Protein of unknown function (DUF1663), putative (Tb927.7.2330), Trypanosoma brucei

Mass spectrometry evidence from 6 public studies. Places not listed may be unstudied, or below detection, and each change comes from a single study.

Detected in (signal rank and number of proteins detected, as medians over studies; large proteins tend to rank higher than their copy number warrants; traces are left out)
cultured cells	#1600 of 3700 (4 studies, 710 to 2800)
bloodstream form	#2000 of 3900 (1 study)

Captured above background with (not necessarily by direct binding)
eYFP-MVP1 pull-down vs untagged parental control, Triton X-100 high salt, in anti-GFP pull-downs from procyclic-form Trypanosoma brucei brucei cells: 3-fold (n=3)